Phosphosite changes in human BE(2)-C neuroblastoma cells after 24 h MitoQ

BE(2)-C is a MYCN-amplified human neuroblastoma cell line. The cells were exposed for 24 hours to mitoquinone (MitoQ) at its IC50 or to vehicle, and phosphopeptides enriched on titanium dioxide were compared. MitoQ is ubiquinone attached to a lipophilic triphenylphosphonium cation, which makes it accumulate in mitochondria, where it acts as an antioxidant.

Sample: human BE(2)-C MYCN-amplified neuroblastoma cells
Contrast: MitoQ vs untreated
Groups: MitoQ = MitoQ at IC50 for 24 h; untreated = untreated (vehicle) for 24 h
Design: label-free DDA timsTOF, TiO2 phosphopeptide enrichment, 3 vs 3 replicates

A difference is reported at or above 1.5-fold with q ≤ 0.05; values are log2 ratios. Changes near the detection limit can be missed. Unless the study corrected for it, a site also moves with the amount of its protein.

Of 1195 phosphorylation sites tested, 42 were higher and 22 lower in “MitoQ” than in “untreated”.

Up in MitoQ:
H1-3 S2 [P16402]: +5.2, 3/3 agree; CBX3 S176 [Q13185]: +3.7, 3/3 agree; H1-2 S2 [P16403]: +3.5, 3/3 agree; HMGA1 S44 [P17096]: +3.4, 3/3 agree; H1-4 S2 [P10412]: +3.1, 3/3 agree; H1-5 S2 [P16401]: +3.0, 3/3 agree; SRRM2 S2067 [Q9UQ35]: +2.9, 3/3 agree; MATR3 S79 [P43243]: +2.3, 2/2 agree; RMDN3 S46 [Q96TC7]: +2.3, 3/3 agree; H1-4 T4 [P10412]: +2.2, 3/3 agree; RMDN3 S44 [Q96TC7]: +2.1, 3/3 agree; MCM3AP S527 [O60318]: +2.0, 3/3 agree; TMPO S354 [P42166]: +2.0, 3/3 agree.
THRAP3 S575 [Q9Y2W1]: +1.9, 3/3 agree; FUBP3 S569 [Q96I24]: +1.8, 3/3 agree; SCAMP2 S319 [O15127]: +1.7, 3/3 agree; MAP1B T3 [P46821]: +1.6, 3/3 agree; TRAPPC12 S184 [Q8WVT3]: +1.6, 3/3 agree; SRSF1 S199 [Q07955]: +1.4, 3/3 agree; NPM1 S260 [P06748]: +1.2, 3/3 agree.

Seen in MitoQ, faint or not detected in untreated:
SUB1 S17 [P53999]: 3/3 replicates; SRRM2 S323 [Q9UQ35]: 3/3 replicates; HSPA9 S29 [P38646]: 3/3 replicates; HMGA1 S9 [P17096]: 3/3 replicates; DDX42 T169 [Q86XP3]: 3/3 replicates; H1-3 T4 [P16402]: 3/3 replicates; KHSRP S274 [Q92945]: 3/3 replicates; RPL21 T47 [P46778]: 3/3 replicates; ARHGDIA Y27 [P52565]: 3/3 replicates; RAB8A S111 [P61006]: 3/3 replicates; PGM2 S165 [Q96G03]: 3/3 replicates; TRA2B S99 [P62995]: 3/3 replicates; MAPT S721 [P10636]: 3/3 replicates; EIF5B S186 [O60841]: 3/3 replicates; NUP88 S35 [Q99567]: 3/3 replicates; MAP1B S1508 [P46821]: 3/3 replicates; HELZ S1764 [P42694]: 3/3 replicates; RPS27A S65 [P62979]: 3/3 replicates; RSF1 Y472 [Q96T23]: 3/3 replicates; NCL S580 [P19338]: 3/3 replicates; VASP S322 [P50552]: 3/3 replicates; HMOX1 S229 [P09601]: 3/3 replicates.

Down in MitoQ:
DDX21 S71 [Q9NR30]: -2.6, 2/2 agree; TMPO S177 [P42167]: -2.6, 2/2 agree; UNG S23 [P13051]: -2.4, 3/3 agree; PRRC2B S480 [Q5JSZ5]: -2.2, 3/3 agree; NCL T113 [P19338]: -2.1, 3/3 agree; NCL T121 [P19338]: -1.9, 3/3 agree; NPM1 S254 [P06748]: -1.9, 3/3 agree; NHSL2 S195 [Q5HYW2]: -1.9, 2/2 agree; STMN1 S63 [P16949]: -1.8, 3/3 agree; ID2 S14 [Q02363]: -1.8, 2/2 agree; XRCC1 S241 [P18887]: -1.8, 3/3 agree; SDC2 S187 [P34741]: -1.8, 2/2 agree; HNRNPA2B1 S259 [P22626]: -1.7, 3/3 agree; RPS6 S240 [P62753]: -1.7, 3/3 agree; HMGA1 T53 [P17096]: -1.7, 3/3 agree; STK10 S438 [O94804]: -1.7, 3/3 agree; STMN1 S25 [P16949]: -1.7, 3/3 agree; RPS6 S235 [P62753]: -1.6, 3/3 agree; EFHD2 S74 [Q96C19]: -1.5, 3/3 agree; RB1 T821 [P06400]: -1.4, 3/3 agree; PCBP1 S173 [Q15365]: -1.3, 3/3 agree; NUCKS1 T179 [Q9H1E3]: -1.2, 3/3 agree.

Among the largest increases are those on linker histone H1 variants at their N-terminal S2 and T4, together with sites on splicing and nuclear matrix proteins such as SRRM2, SRSF1 and matrin-3. Among the decreases are ribosomal protein S6 at S235 and S240, which are mTORC1–S6 kinase targets, and nucleolar proteins including nucleolin, nucleophosmin S254 and DDX21. Site intensities were not adjusted for the level of the parent protein, so some changes may reflect protein abundance.